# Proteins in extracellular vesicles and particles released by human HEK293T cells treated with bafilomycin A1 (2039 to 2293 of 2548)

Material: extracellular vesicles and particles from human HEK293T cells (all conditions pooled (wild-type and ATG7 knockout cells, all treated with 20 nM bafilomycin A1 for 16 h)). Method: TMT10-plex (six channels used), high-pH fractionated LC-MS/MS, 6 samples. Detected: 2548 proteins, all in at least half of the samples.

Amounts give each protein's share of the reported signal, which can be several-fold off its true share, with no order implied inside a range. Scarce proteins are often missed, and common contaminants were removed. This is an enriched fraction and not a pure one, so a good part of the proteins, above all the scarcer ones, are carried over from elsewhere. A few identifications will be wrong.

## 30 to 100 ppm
Aflatoxin B1 aldehyde reductase member 2 (AKR7A2/AKR7L); ALK and LTK ligand 1 (ALKAL1); Alpha-amylase 2B (AMY2B/AMY2A); AP-1 complex subunit beta-1 (AP1B1); AP-2 complex subunit sigma (AP2S1); Coatomer subunit delta (ARCN1); Splicing regulator ARVCF (ARVCF); Autophagy-related protein 16-1 (ATG16L1); Aurora kinase B (AURKB); Galactosylgalactosylxylosylprotein 3-beta-glucuronosyltransferase 3 (B3GAT3); Beta-1,4-galactosyltransferase 3 (B4GALT3); BRISC and BRCA1-A complex member 1 (BABAM1); Large proline-rich protein BAG6 (BAG6); BAR/IMD domain-containing adapter protein 2-like 1 (BAIAP2L1); Bcl-2-associated transcription factor 1 (BCLAF1); Transcription factor BTF3 (BTF3); eIF5-mimic protein 1 (BZW2); Required for drug-induced death protein 1 (C1orf115); Voltage-dependent calcium channel gamma-6 subunit (CACNG6); Calcium/calmodulin-dependent protein kinase type II subunit delta (CAMK2D/CAMK2A/CAMK2G/…); Caskin-2 (CASKIN2); Coiled-coil domain-containing protein 93 (CCDC93); G2/mitotic-specific cyclin-B2 (CCNB2); Cell division cycle protein 20 homolog (CDC20); MICOS complex subunit MIC19 (CHCHD3).
Chondroitin sulfate synthase 1 (CHSY1); Anamorsin (CIAPIN1); CKLF-like MARVEL transmembrane domain-containing protein 6 (CMTM6); Calponin-3 (CNN3); Protein canopy homolog 2 (CNPY2); Coatomer subunit epsilon (COPE); Coronin-1B (CORO1B); C-terminal-binding protein 1 (CTBP1/CTBP2); Procathepsin L (CTSL); Cullin-1 (CUL1); Disheveled-associated activator of morphogenesis 2 (DAAM2); Drebrin-like protein (DBNL); Dynactin subunit 2 (DCTN2); Dynactin subunit 4 (DCTN4); Dehydrogenase/reductase SDR family member 7 (DHRS7); Protein diaphanous homolog 1 (DIAPH1); Disco-interacting protein 2 homolog A (DIP2A); DnaJ homolog subfamily B member 11 (DNAJB11); DnaJ homolog subfamily B member 4 (DNAJB4); DnaJ homolog subfamily C member 1 (DNAJC1); Dystrobrevin alpha (DTNA); Cytoplasmic dynein 1 light intermediate chain 1 (DYNC1LI1); Enhancer of mRNA-decapping protein 3 (EDC3); Eukaryotic translation initiation factor 6 (EIF6); ELAV-like protein 1 (ELAVL1).
Endoplasmic reticulum membrane protein complex subunit 7 (EMC7); Ectopic P granules protein 5 homolog (EPG5); Exostosin-2 (EXT2); Exostosin-like 3 (EXTL3); Coagulation factor XIII A chain (F13A1); FERM, ARHGEF and pleckstrin domain-containing protein 1 (FARP1); Farnesyl pyrophosphate synthase (FDPS); Flap endonuclease 1 (FEN1); Fumarate hydratase, mitochondrial (FH); RNA-binding protein FXR2 (FXR2); Frizzled-8 (FZD8); Cyclin-G-associated kinase (GAK); ADP-ribosylation factor-binding protein GGA3 (GGA3); Putative glutathione hydrolase 3 proenzyme (GGT3P/GGT1/GGTLC2/…); Mannose-1-phosphate guanylyltransferase regulatory subunit alpha (GMPPA); GMP reductase 2 (GMPR2); G-protein coupled receptor 161 (GPR161); General transcription factor II-I (GTF2I); GTP-binding protein 1 (GTPBP1); Hepatoma-derived growth factor (HDGF); Probable E3 ubiquitin-protein ligase HERC4 (HERC4); Beta-hexosaminidase subunit alpha (HEXA); Hedgehog-interacting protein (HHIP); Heterogeneous nuclear ribonucleoprotein H2 (HNRNPH2); Putative transmembrane protein INAFM2 (INAFM2).
Importin-7 (IPO7); Integrin alpha-1 (ITGA1); Lysine--tRNA ligase (KARS1); Kinesin light chain 4 (KLC4); LHFPL tetraspan subfamily member 2 protein (LHFPL2); LIM domain-containing protein 1 (LIMD1); LIM and senescent cell antigen-like-containing domain protein 1 (LIMS1/LIMS2); Lipoprotein lipase (LPL); Leucine-rich repeat-containing protein 40 (LRRC40); MAP7 domain-containing protein 1 (MAP7D1); Methionine--tRNA ligase, cytoplasmic (MARS1); Molybdate-anion transporter (MFSD5); MAGUK p55 subfamily member 7 (MPP7); Metastasis-associated protein MTA2 (MTA2); Mitochondrial amidoxime-reducing component 1 (MTARC1); Myosin regulatory light chain 12A (MYL12A/MYL12B/MYL9); Unconventional myosin-VI (MYO6); NEDD4-binding protein 1 (N4BP1); Asparagine--tRNA ligase, cytoplasmic (NARS1); Sialidase-3 (NEU3); Nucleolar and coiled-body phosphoprotein 1 (NOLC1); N-terminal Xaa-Pro-Lys N-methyltransferase 1 (NTMT1); Nuclear pore complex protein Nup205 (NUP205); Nucleoporin Nup43 (NUP43); NXPE family member 3 (NXPE3).
Serine/threonine-protein kinase OSR1 (OXSR1); Prolyl 4-hydroxylase subunit alpha-1 (P4HA1); Protocadherin gamma-B7 (PCDHGB7); Proliferating cell nuclear antigen (PCNA); ProSAAS (PCSK1N); Proline-, glutamic acid- and leucine-rich protein 1 (PELP1); Prohibitin 1 (PHB1); Phospholipid phosphatase-related protein type 3 (PLPPR3); Protein O-linked-mannose beta-1,2-N-acetylglucosaminyltransferase 1 (POMGNT1); Liprin-alpha-4 (PPFIA4/PPFIA2); Protein phosphatase 1 regulatory subunit 12A (PPP1R12A); Peroxiredoxin-5, mitochondrial (PRDX5); Protein kinase C alpha type (PRKCA); Glycogen phosphorylase, brain form (PYGB); Glycogen phosphorylase, liver form (PYGL); RNA-binding protein 4 (RBM4/RBM4B); Regulator of chromosome condensation (RCC1); Reticulocalbin-2 (RCN2); Replication factor C subunit 5 (RFC5); Beta-1,3-N-acetylglucosaminyltransferase radical fringe (RFNG); Regulation of nuclear pre-mRNA domain-containing protein 1A (RPRD1A); Ras-related GTP-binding protein C (RRAGC); Ras-related protein R-Ras (RRAS); Ras suppressor protein 1 (RSU1); Reticulon-4 receptor-like 2 (RTN4RL2).
Protein transport protein Sec23A (SEC23A); Protein transport protein Sec24C (SEC24C); Ethanolaminephosphotransferase 1 (SELENOI); Solute carrier family 22 member 23 (SLC22A23); Long-chain fatty acid transport protein 4 (SLC27A4); Calcium/manganese antiporter SLC30A10 (SLC30A10); Choline transporter-like protein 2 (SLC44A2); Sodium/hydrogen exchanger 7 (SLC9A7); Structural maintenance of chromosomes protein 4 (SMC4); Acid sphingomyelinase-like phosphodiesterase 3b (SMPDL3B); Beta-1-syntrophin (SNTB1); Sorting nexin-18 (SNX18); SPARC (SPARC); Maspardin (SPG21); Kunitz-type protease inhibitor 1 (SPINT1); Proto-oncogene tyrosine-protein kinase Src (SRC); STARD3 N-terminal-like protein (STARD3NL); Synaptotagmin-11 (SYT11); Synaptotagmin-3 (SYT3); Transducin beta-like protein 2 (TBL2); Very-long-chain enoyl-CoA reductase (TECR); Tight junction protein 1 (TJP1); Transmembrane protein 145 (TMEM145); Transmembrane protein 163 (TMEM163); Transmembrane protein 179 (TMEM179).
Transmembrane protein 51 (TMEM51); Torsin-3A (TOR3A); Tumor protein p53-inducible protein 11 (TP53I11); TraB domain-containing protein (TRABD); Tetraspanin-10 (TSPAN10); Tetraspanin-15 (TSPAN15); Pre-rRNA-processing protein TSR1 homolog (TSR1); Transcription termination factor 2 (TTF2); Twinfilin-1 (TWF1); Ubiquilin-4 (UBQLN4); UBAP1-MVB12-associated (UMA)-domain containing protein 1 (UMAD1); Uroplakin-3b-like protein 1 (UPK3BL1); General vesicular transport factor p115 (USO1); Vesicle-associated membrane protein 4 (VAMP4); Prefoldin subunit 3 (VBP1); Vacuolar protein sorting-associated protein 37A (VPS37A); Vacuolar protein sorting-associated protein 4B (VPS4B); Tryptophan--tRNA ligase, cytoplasmic (WARS1); Ubiquitin thioesterase OTU1 (YOD1); Palmitoyltransferase ZDHHC21 (ZDHHC21); Zinc finger FYVE domain-containing protein 9 (ZFYVE9); E3 ubiquitin-protein ligase ZNF598 (ZNF598).

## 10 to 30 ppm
Low molecular weight phosphotyrosine protein phosphatase (ACP1); Ankyrin repeat domain-containing protein 33B (ANKRD33B); Rho GTPase-activating protein 22 (ARHGAP22); Bleomycin hydrolase (BLMH); Bone morphogenetic protein 2 (BMP2); CaM kinase-like vesicle-associated protein (CAMKV); Catalase (CAT); Voltage-dependent calcium channel beta subunit-associated regulatory protein (CBARP); Cyclin-Y (CCNY); Serine/threonine-protein kinase MRCK beta (CDC42BPB); H(+)/Cl(-) exchange transporter 5 (CLCN5); Collagen alpha-1(III) chain (COL3A1); Ceruloplasmin (CP); Chondroitin sulfate N-acetylgalactosaminyltransferase 2 (CSGALNACT2); Cullin-3 (CUL3); Ubiquitin carboxyl-terminal hydrolase CYLD (CYLD); Dolichyl-diphosphooligosaccharide--protein glycosyltransferase 48 kDa subunit (DDOST); Diablo IAP-binding mitochondrial protein (DIABLO); Deoxyuridine 5'-triphosphate nucleotidohydrolase, mitochondrial (DUT); Protein EFR3 homolog A (EFR3A); Elongin-B (ELOB); Ephrin type-B receptor 3 (EPHB3); Fumarylacetoacetase (FAH); Protein FAM8A1 (FAM8A1); Ribitol 5-phosphate transferase FKRP (FKRP).
Fibroblast growth factor receptor substrate 2 (FRS2); Ras GTPase-activating protein-binding protein 1 (G3BP1); Growth/differentiation factor 7 (GDF7); Hepatoma-derived growth factor-related protein 2 (HDGFL2); E3 ubiquitin-protein ligase HERC2 (HERC2); Hexokinase-2 (HK2); High mobility group protein HMGI-C (HMGA2); Heterogeneous nuclear ribonucleoprotein H3 (HNRNPH3); Heat shock protein beta-1 (HSPB1); Gamma-interferon-inducible lysosomal thiol reductase (IFI30); Interleukin-17 receptor A (IL17RA); Ragulator complex protein LAMTOR2 (LAMTOR2); Lysosomal acid lipase/cholesteryl ester hydrolase (LIPA); Latent-transforming growth factor beta-binding protein 4 (LTBP4); Melanoma-associated antigen D1 (MAGED1); Mannosyl-oligosaccharide 1,2-alpha-mannosidase IC (MAN1C1); MMS19 nucleotide excision repair protein homolog (MMS19); Helicase MOV-10 (MOV10); Myb-binding protein 1A (MYBBP1A); Myosin-10 (MYH10); Neurobeachin (NBEA/LRBA); Protein orai-2 (ORAI2); Osteopetrosis-associated transmembrane protein 1 (OSTM1); Platelet-derived growth factor receptor alpha (PDGFRA); PI-PLC X domain-containing protein 1 (PLCXD1).
Xaa-Arg dipeptidase (PM20D2); Phosphoribosyl pyrophosphate synthase-associated protein 2 (PRPSAP2/PRPSAP1); 26S proteasome non-ATPase regulatory subunit 10 (PSMD10); Serine/threonine-protein phosphatase 2A activator (PTPA); Glutamine--tRNA ligase (QARS1); RNA-binding protein 25 (RBM25); Regulator of MON1-CCZ1 complex (RMC1); Stearoyl-CoA desaturase (SCD); Pigment epithelium-derived factor (SERPINF1); SID1 transmembrane family member 2 (SIDT2); E3 ubiquitin-protein ligase SMURF1 (SMURF1); Small nuclear ribonucleoprotein G (SNRPG/SNRPGP15); Sorbitol dehydrogenase (SORD); Sterol regulatory element-binding protein 2 (SREBF2/SREBF1); Serine/arginine repetitive matrix protein 2 (SRRM2); Transforming acidic coiled-coil-containing protein 1 (TACC1); Transmembrane protein 178B (TMEM178B); Osmosensitive cation channel TMEM63C (TMEM63C); Transmembrane protein 94 (TMEM94); TRAF-type zinc finger domain-containing protein 1 (TRAFD1); Thyroid receptor-interacting protein 6 (TRIP6); Translin (TSN); Tetratricopeptide repeat protein 7B (TTC7B); Tubulin--tyrosine ligase-like protein 12 (TTLL12); Alpha-taxilin (TXLNA).
Nucleolar transcription factor 1 (UBTF); UDP-glucose:glycoprotein glucosyltransferase 1 (UGGT1); Ubiquitin carboxyl-terminal hydrolase 7 (USP7); Ubiquitin carboxyl-terminal hydrolase 9X (USP9X); Vesicle-associated membrane protein 2 (VAMP2); WASH complex subunit 4 (WASHC4); WASH complex subunit 5 (WASHC5); Palmitoyltransferase ZDHHC8 (ZDHHC8).